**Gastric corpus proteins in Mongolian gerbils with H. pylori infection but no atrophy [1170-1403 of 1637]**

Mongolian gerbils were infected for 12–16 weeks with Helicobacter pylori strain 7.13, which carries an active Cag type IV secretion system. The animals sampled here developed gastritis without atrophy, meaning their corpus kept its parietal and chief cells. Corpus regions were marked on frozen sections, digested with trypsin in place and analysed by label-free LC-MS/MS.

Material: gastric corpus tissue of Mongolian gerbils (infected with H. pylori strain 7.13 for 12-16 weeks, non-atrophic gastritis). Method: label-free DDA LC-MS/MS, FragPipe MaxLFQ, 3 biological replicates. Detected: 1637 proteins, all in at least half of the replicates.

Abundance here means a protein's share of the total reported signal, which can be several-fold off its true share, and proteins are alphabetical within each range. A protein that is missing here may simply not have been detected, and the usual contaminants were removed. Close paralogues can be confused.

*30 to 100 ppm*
Arfaptin-2 (Arfip2) from Rattus norvegicus
DnaJ homolog subfamily A member 1 (Dnaja1) from Mus musculus
Eukaryotic translation initiation factor 4H (Eif4h) from Mus musculus
Eukaryotic peptide chain release factor subunit 1 (Etf1) from Rattus norvegicus
S-adenosylmethionine synthase isoform type-2 (Mat2a) from Mus musculus
splicing factor 3A subunit 3 (NP_001020869.1)
ubiquitin-conjugating enzyme E2 K (NP_001072139.1)
PHD finger-like domain-containing protein 5A (NP_001076851.1)
coatomer subunit zeta-1 (NP_001101587.1)
cyclin-dependent-like kinase 5 (NP_001129403.1)
rho-related (NP_001181530.1)
guanine nucleotide-binding protein subunit alpha-11 (NP_001230980.1)
Platelet-activating factor acetylhydrolase IB subunit beta (PAFAH1B1) from Felis catus
Ras-related protein Rab-35 (Rab35) from Rattus norvegicus
RNA-binding protein with serine-rich domain 1 (Rnps1) from Mus musculus
Signal peptidase complex catalytic subunit SEC11A (Sec11a) from Mus musculus
Transportin-1 (Tnpo1) from Mus musculus
Tubulin alpha-8 chain (Tuba8) from Mus musculus
ribose-phosphate pyrophosphokinase 1 (XP_002720216.1)
ribosome maturation protein SBDS (XP_005344733.1)
COP9 signalosome complex subunit 4 isoform X1 (XP_005359612.1)
paraspeckle component 1 (XP_006993520.1)
ras-related protein Rab-5B (XP_016021296.1)
fragile X mental retardation syndrome-related protein 1 isoform X6 (XP_021013036.1)
Golgi integral membrane protein 4 isoform X1 (XP_021482035.1)
F-BAR domain only protein 2 (XP_021482225.1)
microtubule-associated protein RP/EB family member 2 (XP_021482434.1)
tubulin beta-6 chain (XP_021482884.1)
very-long-chain 3-oxoacyl-CoA reductase (XP_021483014.1)
NSFL1 cofactor p47-like, partial (XP_021483038.1)
TRIO and F-actin-binding protein isoform X1 (XP_021483069.1)
eukaryotic translation initiation factor 4 gamma 2 (XP_021483449.1)
ancient ubiquitous protein 1 (XP_021483526.1)
A-kinase anchor protein 2 isoform X1 (XP_021483743.1)
transcription elongation regulator 1 (XP_021483921.1)
desmoglein-2, partial (XP_021484170.1)
desmoglein-2-like, partial (XP_021484172.1)
trifunctional purine biosynthetic protein adenosine-3 (XP_021484297.1)
protein SON isoform X1 (XP_021484314.1)
host cell factor 1 isoform X1 (XP_021484836.1)
cholinesterase (XP_021484913.1)
adaptin ear-binding coat-associated protein 2 (XP_021485307.1)
protein FAM234A isoform X1 (XP_021485308.1)
peptidyl-prolyl cis-trans isomerase FKBP5 (XP_021485845.1)
NAD-dependent protein deacylase sirtuin-5, mitochondrial (XP_021486022.1)
sorcin isoform X1 (XP_021486789.1)
acyl-CoA synthetase family member 3, mitochondrial (XP_021486868.1)
insulin-degrading enzyme isoform X2 (XP_021486956.1)
microtubule-actin cross-linking factor 1-like (XP_021487058.1)
serine/arginine repetitive matrix protein 1 isoform X1 (XP_021487174.1)
serine--tRNA ligase, cytoplasmic isoform X1 (XP_021487368.1)
inter-alpha-trypsin inhibitor heavy chain H5 (XP_021487509.1)
V-type proton ATPase subunit d 1 isoform X1 (XP_021487695.1)
dnaJ homolog subfamily B member 1 (XP_021487952.1)
D-3-phosphoglycerate dehydrogenase (XP_021488043.1)
heme oxygenase 2 (XP_021488085.1)
coronin-7 isoform X3 (XP_021488095.1)
dnaJ homolog subfamily A member 3, mitochondrial isoform X1 (XP_021488154.1)
haloacid dehalogenase-like hydrolase domain-containing 5 (XP_021488327.1)
UBX domain-containing protein 6 (XP_021488567.1)
tubulin polymerization-promoting protein family member 3 (XP_021488604.1)
far upstream element-binding protein 2 (XP_021488682.1)
acyl-CoA dehydrogenase family member 9, mitochondrial (XP_021488804.1)
ras-related protein Ral-B (XP_021488896.1)
SH3 domain-binding glutamic acid-rich-like protein 2 (XP_021488974.1)
E3 ubiquitin-protein ligase NEDD4-like isoform X1 (XP_021489206.1)
chondroitin sulfate proteoglycan 4 (XP_021489229.1)
pre-mRNA-processing-splicing factor 8 (XP_021489281.1)
protein enabled homolog isoform X1 (XP_021489310.1)
AP-2 complex subunit alpha-1 isoform X1 (XP_021489523.1)
myosin-14 isoform X1 (XP_021489573.1)
ras-related protein R-Ras isoform X1 (XP_021489718.1)
heme-binding protein 1 (XP_021489773.1)
prostaglandin reductase 2 isoform X1 (XP_021489820.1)
monocarboxylate transporter 1 (XP_021489884.1)
26S protease regulatory subunit 8 (XP_021489950.1)
platelet endothelial cell adhesion molecule isoform X1 (XP_021489963.1)
galactose-1-phosphate uridylyltransferase isoform X2 (XP_021490173.1)
stomatin-like protein 2, mitochondrial isoform X1 (XP_021490174.1)
choline dehydrogenase, mitochondrial (XP_021490864.1)
Na(+)/H(+) exchange regulatory cofactor NHE-RF1 (XP_021490901.1)
NADPH:adrenodoxin oxidoreductase, mitochondrial (XP_021490959.1)
transferrin receptor protein 1 (XP_021490991.1)
peptidyl-tRNA hydrolase ICT1, mitochondrial isoform X1 (XP_021491066.1)
39S ribosomal protein L18, mitochondrial isoform X1 (XP_021491414.1)
serine/arginine-rich splicing factor 6 (XP_021491982.1)
mitochondrial import receptor subunit TOM34 isoform X2 (XP_021491984.1)
LIM and cysteine-rich domains protein 1 (XP_021492160.1)
aminopeptidase B (XP_021492327.1)
chromodomain-helicase-DNA-binding protein 4 isoform X1 (XP_021492686.1)
39S ribosomal protein L51, mitochondrial (XP_021492700.1)
tether containing UBX domain for (XP_021493153.1)
probable cysteine--tRNA ligase, mitochondrial isoform X2 (XP_021493192.1)
N-acetyllactosaminide beta-1,3-N-acetylglucosaminyltransferase 3 (XP_021493823.1)
splicing factor 3B subunit 2 (XP_021494058.1)
plexin-B2 isoform X1 (XP_021494600.1)
microfibril-associated glycoprotein 4 (XP_021494846.1)
prothrombin (XP_021495012.1)
stromal membrane-associated protein 2 (XP_021495151.1)
protein flightless-1 homolog isoform X1 (XP_021495177.1)
transmembrane 9 superfamily member 4 isoform X1 (XP_021495372.1)
aminoacylase-1 isoform X1 (XP_021495526.1)
rab11 family-interacting protein 1 isoform X1 (XP_021495584.1)
hsc70-interacting protein (XP_021495993.1)
acidic leucine-rich nuclear phosphoprotein 32 family member A isoform X1 (XP_021496151.1)
NAD-dependent malic enzyme, mitochondrial (XP_021496471.1)
collagen alpha-1(XV) chain isoform X1 (XP_021497172.1)
SUMO-activating enzyme subunit 2 isoform X1 (XP_021497413.1)
guanidinoacetate N-methyltransferase (XP_021497488.1)
CDK5 regulatory subunit-associated protein 3 (XP_021497676.1)
1-phosphatidylinositol 4,5-bisphosphate phosphodiesterase beta-3 (XP_021497951.1)
cell cycle and apoptosis regulator protein 2 isoform X1 (XP_021498096.1)
phosphoribosylformylglycinamidine synthase (XP_021498178.1)
protein SGT1 homolog isoform X1 (XP_021498485.1)
182 kDa tankyrase-1-binding protein isoform X1 (XP_021498547.1)
signal transducer and activator of transcription 1-alpha/beta isoform X2 (XP_021498711.1)
serum deprivation-response protein (XP_021498719.1)
mitochondrial fission regulator 1-like isoform X1 (XP_021498913.1)
dual specificity mitogen-activated protein kinase kinase 4 isoform X1 (XP_021499025.1)
phytanoyl-CoA dioxygenase, peroxisomal (XP_021499274.1)
alpha-mannosidase 2 isoform X1 (XP_021499305.1)
lysozyme C-2 (XP_021499308.1)
glucosidase 2 subunit beta isoform X1 (XP_021499485.1)
delta(3,5)-Delta(2,4)-dienoyl-CoA isomerase, mitochondrial (XP_021499613.1)
28S ribosomal protein S27, mitochondrial (XP_021499795.1)
serine/threonine-protein phosphatase 5 (XP_021499817.1)
dnaJ homolog subfamily C member 11 (XP_021499927.1)
alanine aminotransferase 2 isoform X1 (XP_021500354.1)
vacuolar protein sorting-associated protein 35 (XP_021500362.1)
GDP-mannose 4,6 dehydratase, partial (XP_021500376.1)
ras-related protein Rab-21 (XP_021500518.1)
eukaryotic translation initiation factor 5 (XP_021501213.1)
nicotinamide phosphoribosyltransferase isoform X1 (XP_021501566.1)
OCIA domain-containing protein 1 isoform X1 (XP_021501595.1)
dnaJ homolog subfamily C member 5 (XP_021501914.1)
sickle tail protein homolog isoform X1 (XP_021501934.1)
5'-3' exoribonuclease 2 (XP_021501968.1)
elastin isoform X1 (XP_021502351.1)
ensconsin isoform X2 (XP_021503025.1)
supervillin isoform X8 (XP_021503187.1)
endonuclease (XP_021503497.1)
villin-like protein isoform X1 (XP_021503691.1)
N-acetylgalactosaminyltransferase 7 isoform X1 (XP_021503753.1)
cingulin (XP_021503775.1)
protein TBRG4 (XP_021503907.1)
alpha-soluble NSF attachment protein isoform X1 (XP_021503976.1)
signal recognition particle receptor subunit alpha (XP_021504090.1)
UBX domain-containing protein 4 isoform X1 (XP_021504291.1)
brain acid soluble protein 1 (XP_021504372.1)
phytanoyl-CoA dioxygenase domain-containing protein 1 isoform X1 (XP_021504556.1)
dual specificity mitogen-activated protein kinase kinase 2 isoform X1 (XP_021504568.1)
splicing factor 3A subunit 2 (XP_021504598.1)
programmed cell death protein 4 (XP_021504614.1)
casein kinase II subunit alpha (XP_021504935.1)
39S ribosomal protein L14, mitochondrial (XP_021504992.1)
endophilin-B2 isoform X2 (XP_021505221.1)
ATP-dependent 6-phosphofructokinase, liver type (XP_021505363.1)
sideroflexin-3 (XP_021505501.1)
protein FAM3D isoform X1 (XP_021505579.1)
nucleolar and coiled-body phosphoprotein 1 isoform X1 (XP_021505825.1)
phosphoenolpyruvate carboxykinase (XP_021506011.1)
proteasome activator complex subunit 1 (XP_021506014.1)
cytosolic purine 5'-nucleotidase isoform X1 (XP_021506190.1)
caprin-1, partial (XP_021506470.1)
L-2-hydroxyglutarate dehydrogenase, mitochondrial, partial (XP_021506602.1)
taperin (XP_021506812.1)
ATP-binding cassette sub-family F member 1 (XP_021507024.1)
basic leucine zipper and W2 domain-containing protein 2 (XP_021507051.1)
sphingosine-1-phosphate phosphatase 1 (XP_021507721.1)
FACT complex subunit SPT16 (XP_021507979.1)
U2 small nuclear ribonucleoprotein B'' (XP_021508120.1)
cytoplasmic FMR1-interacting protein 1 isoform X1 (XP_021508306.1)
xaa-Pro aminopeptidase 1 isoform X1 (XP_021508730.1)
UPF0317 protein C14orf159 homolog, mitochondrial (XP_021508889.1)
protein numb homolog isoform X1 (XP_021509251.1)
far upstream element-binding protein 3 isoform X1 (XP_021509267.1)
RNA-binding protein 25 isoform X1 (XP_021509333.1)
epidermal growth factor receptor substrate 15-like 1 isoform X1 (XP_021509501.1)
acyl-CoA-binding protein (XP_021509550.1)
acyl-coenzyme A thioesterase 1 (XP_021509722.1)
ribosomal L1 domain-containing protein 1 (XP_021509768.1)
protein AHNAK2 isoform X2 (XP_021509839.1)
sec1 family domain-containing protein 1 (XP_021509850.1)
inorganic pyrophosphatase 2, mitochondrial-like (XP_021509921.1)
UTP--glucose-1-phosphate uridylyltransferase isoform X1 (XP_021510005.1)
MAGUK p55 subfamily member 7 (XP_021510227.1)
mannosyl-oligosaccharide glucosidase (XP_021510364.1)
SWI/SNF complex subunit SMARCC2 isoform X1 (XP_021510444.1)
cytoplasmic dynein 1 light intermediate chain 2 (XP_021511017.1)
Golgi resident protein (XP_021511232.1)
cAMP-dependent protein kinase type I-alpha regulatory subunit (XP_021511409.1)
ATPase family AAA domain-containing protein 3A (XP_021511440.1)
tenascin-X-like, partial (XP_021511514.1)
sarcolemmal membrane-associated protein isoform X1 (XP_021511688.1)
golgin subfamily A member 2 isoform X1 (XP_021511933.1)
ankycorbin isoform X1 (XP_021512027.1)
E3 SUMO-protein ligase RanBP2 isoform X1 (XP_021512391.1)
ceramide synthase 2 isoform X1 (XP_021512512.1)
U5 small nuclear ribonucleoprotein 200 kDa helicase (XP_021512762.1)
protein sel-1 homolog 1 isoform X1 (XP_021513170.1)
dynactin subunit 2 isoform X1 (XP_021513490.1)
prolow-density lipoprotein receptor-related protein 1 (XP_021513718.1)
poly(U)-binding-splicing factor PUF60 isoform X1 (XP_021514175.1)
5-oxoprolinase isoform X1 (XP_021514408.1)
plakophilin-2 isoform X1 (XP_021514417.1)
proteasome subunit alpha type-6 (XP_021514799.1)
probable ubiquitin carboxyl-terminal hydrolase FAF-X (XP_021514866.1)
XP_021514966.1
coxsackievirus and adenovirus receptor isoform X1 (XP_021515133.1)
nucleoprotein TPR (XP_021515145.1)
cell cycle control protein 50A (XP_021515210.1)
elongation factor (XP_021515302.1)
probable ATP-dependent RNA helicase DDX46 (XP_021515372.1)
bifunctional 3'-phosphoadenosine 5'-phosphosulfate synthase 2 isoform X1 (XP_021515508.1)
1-phosphatidylinositol 4,5-bisphosphate phosphodiesterase beta-4, partial (XP_021515821.1)
short/branched chain specific acyl-CoA dehydrogenase, mitochondrial-like, partial (XP_021515868.1)
arf-GAP domain and FG repeat-containing protein 1 isoform X1 (XP_021515925.1)
calcyclin-binding protein (XP_021516075.1)
AP2-associated protein kinase 1 (XP_021516522.1)
sorting nexin-27 (XP_021516984.1)
proteasome inhibitor PI31 subunit (XP_021517055.1)
rho-associated protein kinase 1 isoform X1 (XP_021517240.1)
golgin subfamily B member 1 isoform X1 (XP_021517424.1)
eukaryotic translation initiation factor 3 subunit F (XP_021517633.1)
von Willebrand factor A domain-containing protein 8, partial (XP_021517704.1)
tRNA-splicing ligase RtcB homolog (XP_021518045.1)
dystonin isoform X1 (XP_021518084.1)
amidophosphoribosyltransferase isoform X1 (XP_021518269.1)
protein FAM98B (XP_021518341.1)
copine-3 isoform X1 (XP_021518495.1)
RNA-binding protein Raly isoform X2 (XP_021518811.1)
cAMP-dependent protein kinase type II-alpha regulatory subunit (XP_021518819.1)
microtubule-actin cross-linking factor 1, partial (XP_021518832.1)
1,4-alpha-glucan-branching enzyme (XP_021520489.1)